Hgd (Homogentisate 1,2-dioxygenase) in Drosophila melanogaster [Q9VKJ0]

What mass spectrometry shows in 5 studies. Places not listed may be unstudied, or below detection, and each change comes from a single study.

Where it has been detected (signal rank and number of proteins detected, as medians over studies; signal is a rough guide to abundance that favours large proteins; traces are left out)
- larva [#1900 of 5100 (2 studies, 1700 to 2100)]
- prepupa [#2400 of 6900 (1 study)]
- head [#2400 of 5300 (3 studies, 1400 to 3000)]